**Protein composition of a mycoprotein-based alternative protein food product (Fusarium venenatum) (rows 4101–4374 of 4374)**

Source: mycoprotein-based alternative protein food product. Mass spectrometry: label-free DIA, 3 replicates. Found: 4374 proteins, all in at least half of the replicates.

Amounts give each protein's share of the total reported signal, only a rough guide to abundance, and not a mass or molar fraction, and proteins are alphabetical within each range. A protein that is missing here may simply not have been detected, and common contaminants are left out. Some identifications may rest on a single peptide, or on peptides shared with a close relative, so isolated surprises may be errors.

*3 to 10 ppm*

| gene or accession | protein name |
| --- | --- |
| A0A2L2SPW6 | DUF4484 domain-containing protein |
| A0A2L2SR29 | Ribonuclease P |
| A0A2L2ST91 | Deacetylase sirtuin-type domain-containing protein |
| A0A2L2STB6 | Protein kinase domain-containing protein |
| A0A2L2STJ1 | Ataxin-10 domain-containing protein |
| A0A2L2SUR8 | ANK_REP_REGION domain-containing protein |
| A0A2L2SVA4 | Protein YIP |
| A0A2L2SX31 | GDP/GTP exchange factor Sec2 N-terminal domain-containing protein |
| A0A2L2SYV2 | Uncharacterized protein |
| A0A2L2SZJ9 | Leucine-rich repeat-containing N-terminal plant-type domain-containing protein |
| A0A2L2T0Y8 | Nucleolar 27S pre-rRNA processing Urb2/Npa2 C-terminal domain-containing protein |
| A0A2L2T2W0 | SCP domain-containing protein |
| A0A2L2T4F0 | Uncharacterized protein |
| A0A2L2T544 | Kinesin-like protein |
| A0A2L2T573 | Uncharacterized protein |
| A0A2L2T5I2 | R3H domain-containing protein |
| A0A2L2T678 | USP domain-containing protein |
| A0A2L2T6D5 | Rhodanese domain-containing protein |
| A0A2L2T7R2 | Helo_like_N domain-containing protein |
| A0A2L2T865 | CCHC-type domain-containing protein |
| A0A2L2T8D3 | Uncharacterized protein |
| A0A2L2T8N0 | Chitin synthase |
| A0A2L2TA49 | MalT-like TPR region domain-containing protein |
| A0A2L2TAK0 | Cell wall biogenesis protein Mhp1 |
| A0A2L2TBS1 | MINDY deubiquitinase domain-containing protein |
| A0A2L2TED7 | Enoyl-CoA hydratase |
| A0A2L2TEM4 | BZIP domain-containing protein |
| A0A2L2TEV5 | GPI ethanolamine phosphate transferase 3 |
| A0A2L2TG76 | Zf-C3HC-domain-containing protein |
| A0A2L2TGW4 | PLU-1-like protein |
| A0A2L2TJW1 | FMN hydroxy acid dehydrogenase domain-containing protein |
| A0A2L2TKQ7 | N(4)-(Beta-N-acetylglucosaminyl)-L-asparaginase |
| A0A2L2TLY1 | Zn(2)-C6 fungal-type domain-containing protein |
| A0A2L2TNS7 | Kinetochore protein mis14 |
| A0A2L2TQ85 | DNA primase large subunit |
| A0A2L2TTD2 | PRELI/MSF1 domain-containing protein |
| A0A2L2TUN7 | Zinc finger PHD-type domain-containing protein |
| A0A2L2U088 | Altered inheritance of mitochondria protein 24, mitochondrial |
| A0A2L2U1G0 | Thioredoxin domain-containing protein |
| A0A2L2U402 | Chromatin assembly factor 1 subunit A |
| A0A2N2F8M3 | Ribonuclease VapC |
| MMM1 | Maintenance of mitochondrial morphology protein 1 |

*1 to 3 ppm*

| id | description |
| --- | --- |
| A0A2L2SMQ0 | Chitin deacetylase |
| A0A2L2SNN0 | Geranylgeranyl transferase type-2 subunit beta |
| A0A2L2SP62 | F-box domain-containing protein |
| A0A2L2SPB1 | Amino acid permease/ SLC12A domain-containing protein |
| A0A2L2SPT9 | Pinin/SDK/MemA protein domain-containing protein |
| A0A2L2SQ10 | Zn(2)-C6 fungal-type domain-containing protein |
| A0A2L2SQ29 | PLCXc domain-containing protein |
| A0A2L2SQ70 | 60S ribosomal subunit assembly/export protein loc1 |
| A0A2L2SQ76 | Ubiquitin-like protease family profile domain-containing protein |
| A0A2L2SQ89 | 3'-5' exonuclease domain-containing protein |
| A0A2L2SQV1 | Uncharacterized protein |
| A0A2L2SRI2 | Laccase |
| A0A2L2SRN5 | Beta-xylosidase C-terminal Concanavalin A-like domain-containing protein |
| A0A2L2SSI5 | Integral membrane protein |
| A0A2L2SSN7 | PNPLA domain-containing protein |
| A0A2L2ST71 | DUF924-domain-containing protein |
| A0A2L2SU45 | ABC1 atypical kinase-like domain-containing protein |
| A0A2L2SUG3 | SET domain-containing protein |
| A0A2L2SUK0 | Uncharacterized protein |
| A0A2L2SUN0 | Non-canonical purine NTP phosphatase/PRRC1 domain-containing protein |
| A0A2L2SW24 | Transcription elongation factor Eaf N-terminal domain-containing protein |
| A0A2L2SWB8 | Vacuolar calcium ion transporter |
| A0A2L2SWD6 | Zn(2)-C6 fungal-type domain-containing protein |
| A0A2L2SWV2 | Enoyl reductase (ER) domain-containing protein |
| A0A2L2SX80 | BHLH domain-containing protein |
| A0A2L2SXL5 | Uncharacterized protein |
| A0A2L2SYS5 | Aminotransferase class I/classII domain-containing protein |
| A0A2L2SZV4 | Uncharacterized protein |
| A0A2L2SZW5 | Aldehyde dehydrogenase domain-containing protein |
| A0A2L2SZX2 | CID domain-containing protein |
| A0A2L2SZX8 | SH3 domain-containing protein |
| A0A2L2T038 | Gluconate 5-dehydrogenase |
| A0A2L2T0K2 | F-box domain-containing protein |
| A0A2L2T0X4 | Uncharacterized protein |
| A0A2L2T121 | Uncharacterized protein |
| A0A2L2T189 | Zn(2)-C6 fungal-type domain-containing protein |
| A0A2L2T1C3 | Autophagy-related protein 6 |
| A0A2L2T257 | MI domain-containing protein |
| A0A2L2T2A8 | RRM domain-containing protein |
| A0A2L2T2L9 | Uncharacterized protein |
| A0A2L2T2W3 | Exocyst complex component Sec10 |
| A0A2L2T2Z1 | DUF2406 domain-containing protein |
| A0A2L2T2Z6 | amidase |
| A0A2L2T3G8 | Mitochondrial carrier |
| A0A2L2T3L3 | ABC transporter domain-containing protein |
| A0A2L2T3Q2 | 3-phytase |
| A0A2L2T3S5 | Zn(2)-C6 fungal-type domain-containing protein |
| A0A2L2T3V4 | nicotinamide-nucleotide adenylyltransferase |
| A0A2L2T4D2 | Uncharacterized protein |
| A0A2L2T4P9 | Uncharacterized protein |
| A0A2L2T4T3 | Vps52/Sac2 family protein |
| A0A2L2T553 | 4-hydroxy-2-oxoglutarate aldolase, mitochondrial |
| A0A2L2T6A5 | CAP10 domain-containing protein |
| A0A2L2T6L0 | NADP-dependent oxidoreductase domain-containing protein |
| A0A2L2T6L8 | FMN hydroxy acid dehydrogenase domain-containing protein |
| A0A2L2T731 | Calcineurin-like phosphoesterase domain-containing protein |
| A0A2L2T7F1 | Aurora kinase |
| A0A2L2T7Q3 | Transcription factor domain-containing protein |
| A0A2L2T7S8 | C2H2-type domain-containing protein |
| A0A2L2T7Z2 | Uncharacterized protein |
| A0A2L2T828 | CFEM domain-containing protein |
| A0A2L2T874 | Symplekin/Pta1 N-terminal domain-containing protein |
| A0A2L2T8C3 | Vegetative cell wall protein gp1 |
| A0A2L2T8G9 | NIMA interactive protein |
| A0A2L2T8J6 | BZIP domain-containing protein |
| A0A2L2T8R4 | PHD-type domain-containing protein |
| A0A2L2T919 | DNA/RNA-binding domain-containing protein |
| A0A2L2T953 | F-box domain-containing protein |
| A0A2L2T9C9 | Uncharacterized protein |
| A0A2L2T9I2 | NADH:flavin oxidoreductase/NADH oxidase N-terminal domain-containing protein |
| A0A2L2T9I7 | Uracil-DNA glycosylase-like domain-containing protein |
| A0A2L2T9K2 | Alpha/beta hydrolase fold-3 domain-containing protein |
| A0A2L2T9L3 | Uncharacterized protein |
| A0A2L2TAU3 | Major facilitator superfamily (MFS) profile domain-containing protein |
| A0A2L2TAU5 | Enoyl reductase (ER) domain-containing protein |
| A0A2L2TB73 | Kinesin motor domain-containing protein |
| A0A2L2TB84 | AB hydrolase-1 domain-containing protein |
| A0A2L2TBM9 | Ribosome biogenesis protein SLX9 |
| A0A2L2TBR3 | Elongation of fatty acids protein |
| A0A2L2TBV1 | C2H2-type domain-containing protein |
| A0A2L2TBZ7 | ER membrane protein complex subunit 3 |
| A0A2L2TCC7 | UBZ4-type domain-containing protein |
| A0A2L2TCW5 | TeaA receptor TeaR |
| A0A2L2TCW8 | Flavoprotein domain-containing protein |
| A0A2L2TD07 | LYR motif-containing protein 5A |
| A0A2L2TD63 | C3H1-type domain-containing protein |
| A0A2L2TD65 | SAC3/GANP/THP3 conserved domain-containing protein |
| A0A2L2TDC1 | Protein YIF1 |
| A0A2L2TDC4 | Transcription initiation factor TFIID subunit 13 |
| A0A2L2TDG6 | Exocyst complex component Sec6 |
| A0A2L2TE04 | WSC domain-containing protein |
| A0A2L2TE10 | Uncharacterized protein |
| A0A2L2TE40 | Heterokaryon incompatibility domain-containing protein |
| A0A2L2TE71 | Uncharacterized protein |
| A0A2L2TEH3 | Solute carrier family 40 protein |
| A0A2L2TEM7 | Sulfhydryl oxidase |
| A0A2L2TER8 | Glycoside hydrolase family 125 protein |
| A0A2L2TEU9 | PNPLA domain-containing protein |
| A0A2L2TEX2 | Uncharacterized protein |
| A0A2L2TF39 | 3-phytase |
| A0A2L2TF57 | argininosuccinate synthase |
| A0A2L2TF86 | Sodium/hydrogen exchanger |
| A0A2L2TFE7 | Stress-activated map kinase-interacting protein 1 |
| A0A2L2TFH1 | Phosphatidylinositol 4-kinase |
| A0A2L2TFP4 | Uncharacterized protein |
| A0A2L2TFY1 | ACB domain-containing protein |
| A0A2L2TG07 | Folylpolyglutamate synthase |
| A0A2L2TG29 | Anaphase-promoting complex subunit 4 WD40 domain-containing protein |
| A0A2L2TGD5 | NAD(P)H-hydrate epimerase |
| A0A2L2TGI3 | Autophagy-related protein 29 |
| A0A2L2TGM1 | CCZ1/INTU/HSP4 first Longin domain-containing protein |
| A0A2L2THI2 | Counting factor 60 |
| A0A2L2THU7 | Synaptobrevin homolog YKT6 |
| A0A2L2TI37 | Xanthan lyase |
| A0A2L2TI55 | Nitrogen permease regulator 3 |
| A0A2L2TIC9 | Conserved oligomeric Golgi complex subunit 8 |
| A0A2L2TIM6 | Zn(2)-C6 fungal-type domain-containing protein |
| A0A2L2TIP0 | Histone acetyltransferase |
| A0A2L2TIU4 | Calcineurin-like phosphoesterase domain-containing protein |
| A0A2L2TIU8 | Swiss Army Knife RNA repair protein HAD domain-containing protein |
| A0A2L2TJ46 | Nitrogen permease regulator 2 |
| A0A2L2TJH2 | Nucleoporin NDC1 |
| A0A2L2TJS2 | Endosomal spry domain-containing protein |
| A0A2L2TJV0 | CNH domain-containing protein |
| A0A2L2TJW3 | NDT80 domain-containing protein |
| A0A2L2TJY1 | HTH TFE/IIEalpha-type domain-containing protein |
| A0A2L2TKK9 | cytochrome-b5 reductase |
| A0A2L2TKL5 | Nitrogen regulatory protein areA GATA-like domain-containing protein |
| A0A2L2TKM8 | Nucleolar complex-associated protein 3 |
| A0A2L2TKN1 | Protein kinase domain-containing protein |
| A0A2L2TLK7 | BHLH domain-containing protein |
| A0A2L2TLL4 | Kinetochore-associated protein MTW1 |
| A0A2L2TLP9 | Uncharacterized protein |
| A0A2L2TLV7 | Kinetochore protein fta4 |
| A0A2L2TMA2 | CID domain-containing protein |
| A0A2L2TMB2 | DDHD domain-containing protein |
| A0A2L2TMJ9 | AP complex subunit sigma |
| A0A2L2TMQ2 | GATA-type domain-containing protein |
| A0A2L2TMT0 | F-box domain-containing protein |
| A0A2L2TMV4 | DOD-type homing endonuclease domain-containing protein |
| A0A2L2TN13 | Uncharacterized protein |
| A0A2L2TN69 | 4F5 domain-containing protein |
| A0A2L2TN78 | V-type proton ATPase proteolipid subunit |
| A0A2L2TNM8 | VOC domain-containing protein |
| A0A2L2TNT6 | phosphoinositide 5-phosphatase |
| A0A2L2TNX8 | Uncharacterized protein |
| A0A2L2TPB4 | Cation/H+ exchanger domain-containing protein |
| A0A2L2TPI7 | Kinetochore protein SPC25 |
| A0A2L2TPS5 | Vacuolar-sorting protein SNF8 |
| A0A2L2TPT5 | Alpha-1,3/1,6-mannosyltransferase ALG2 |
| A0A2L2TQ31 | Branched-chain-amino-acid aminotransferase |
| A0A2L2TQ55 | Postreplication repair E3 ubiquitin-protein ligase RAD18 |
| A0A2L2TQC5 | CNH domain-containing protein |
| A0A2L2TQM6 | Enoyl reductase (ER) domain-containing protein |
| A0A2L2TQP6 | Rxt3-domain-containing protein |
| A0A2L2TR75 | UBZ4-type domain-containing protein |
| A0A2L2TRN1 | Glycosyltransferase family 32 protein |
| A0A2L2TRZ9 | Vacuolar protein-sorting-associated protein 36 |
| A0A2L2TS93 | DNA repair exonuclease rad1 |
| A0A2L2TSC6 | Calcineurin-like phosphoesterase domain-containing protein |
| A0A2L2TSE7 | Ubiquitin-like domain-containing protein |
| A0A2L2TSF0 | DUF676 domain-containing protein |
| A0A2L2TT17 | Protein kinase domain-containing protein |
| A0A2L2TTF1 | Calpain catalytic domain-containing protein |
| A0A2L2TTI5 | Protein kinase domain-containing protein |
| A0A2L2TTS3 | RINT-1 family protein |
| A0A2L2TTW0 | G-patch domain-containing protein |
| A0A2L2TTW9 | RED-like N-terminal domain-containing protein |
| A0A2L2TU07 | PH domain-containing protein |
| A0A2L2TUZ9 | C2H2-type domain-containing protein |
| A0A2L2TV88 | Apple domain-containing protein |
| A0A2L2TVL3 | RNase III domain-containing protein |
| A0A2L2TVM2 | BZIP transcription factor |
| A0A2L2TW20 | Ribosome biogenesis protein Urb1 |
| A0A2L2TW76 | DNA ligase |
| A0A2L2TX17 | Uncharacterized protein |
| A0A2L2TXN4 | VPS9 domain-containing protein |
| A0A2L2TYB8 | Ubiquitination network signaling protein acrB |
| A0A2L2TYH6 | Fe2OG dioxygenase domain-containing protein |
| A0A2L2TYY1 | F-box domain-containing protein |
| A0A2L2TZA7 | Importin N-terminal domain-containing protein |
| A0A2L2TZC0 | UBR-type domain-containing protein |
| A0A2L2TZV9 | DUF4536 domain-containing protein |
| A0A2L2U0H4 | Uncharacterized protein |
| A0A2L2U0I0 | Transcriptional adapter 2 |
| A0A2L2U0K7 | BPL/LPL catalytic domain-containing protein |
| A0A2L2U152 | Zn(2)-C6 fungal-type domain-containing protein |
| A0A2L2U262 | NAD dependent epimerase/dehydratase |
| A0A2L2U2P2 | V-SNARE coiled-coil homology domain-containing protein |
| A0A2L2U2R7 | Pre-mRNA-splicing factor 38 |
| A0A2L2U319 | Uncharacterized protein |
| A0A2L2U324 | Iron-sulfur clusters transporter ATM1, mitochondrial |
| A0A2L2U452 | Uncharacterized protein |
| A0A925XG07 | Ribonuclease VapC |
| ALG13 | UDP-N-acetylglucosamine transferase subunit ALG13 |
| MDM10 | Mitochondrial distribution and morphology protein 10 |

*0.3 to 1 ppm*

| gene or accession | name |
| --- | --- |
| A0A2L2SNG2 | Exocyst complex component Sec8 |
| A0A2L2SNS3 | Alpha-methylacyl-CoA racemase |
| A0A2L2STW4 | tRNA wybutosine-synthesizing protein 4 |
| A0A2L2SU24 | Zn(2)-C6 fungal-type domain-containing protein |
| A0A2L2SW84 | Rab proteins geranylgeranyltransferase |
| A0A2L2SWW9 | Protein FMP42 |
| A0A2L2SX61 | G-protein coupled receptors family 1 profile domain-containing protein |
| A0A2L2SZY8 | HMG box domain-containing protein |
| A0A2L2T034 | Amino acid permease/ SLC12A domain-containing protein |
| A0A2L2T288 | Phosphotransferase |
| A0A2L2T2E5 | PPR_long domain-containing protein |
| A0A2L2T3W6 | Zn(2)-C6 fungal-type domain-containing protein |
| A0A2L2T4X2 | aspartate--tRNA ligase |
| A0A2L2T541 | WHIM1 domain-containing protein |
| A0A2L2T567 | PHD-type domain-containing protein |
| A0A2L2T5L5 | C2 domain-containing protein |
| A0A2L2T5R7 | ORC_WH_C domain-containing protein |
| A0A2L2T836 | Superoxide dismutase |
| A0A2L2T8F0 | Vacuolar segregation protein 7 |
| A0A2L2TAC5 | PPR_long domain-containing protein |
| A0A2L2TAP4 | Amidohydrolase-related domain-containing protein |
| A0A2L2TDY7 | Haloacid dehalogenase |
| A0A2L2TDZ7 | 2-Hacid_dh_C domain-containing protein |
| A0A2L2TEA2 | Peptidase S53 domain-containing protein |
| A0A2L2TET3 | Uncharacterized protein |
| A0A2L2TEW1 | Vacuolar import and degradation protein 21 |
| A0A2L2TFA7 | Protein bimA |
| A0A2L2TFL5 | Origin recognition complex subunit 4 |
| A0A2L2TK14 | ANK_REP_REGION domain-containing protein |
| A0A2L2TK64 | non-specific serine/threonine protein kinase |
| A0A2L2TLA7 | Protein bir1 |
| A0A2L2TPI2 | DWNN domain-containing protein |
| A0A2L2TPV8 | Repressor of RNA polymerase III transcription MAF1 |
| A0A2L2TT89 | DUF1941 family protein |
| A0A2L2TVS7 | CENP-C_C domain-containing protein |
| A0A2L2TX82 | Phosphoglycerate mutase |